Title: Flavobacterium johnsoniae Fjoh_3525 (SusC-like TonB-dependent receptor) [A5FE36]

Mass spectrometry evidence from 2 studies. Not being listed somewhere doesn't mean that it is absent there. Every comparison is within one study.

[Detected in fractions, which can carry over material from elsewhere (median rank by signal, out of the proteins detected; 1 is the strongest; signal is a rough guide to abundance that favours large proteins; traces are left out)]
- cultured cells, outer membrane [rank 75 of 1800 (1 study)]
- cultured cells, membranes [rank 130 of 1800 (1 study)]
- cultured cells, soluble fraction [rank 590 of 2400 (1 study)]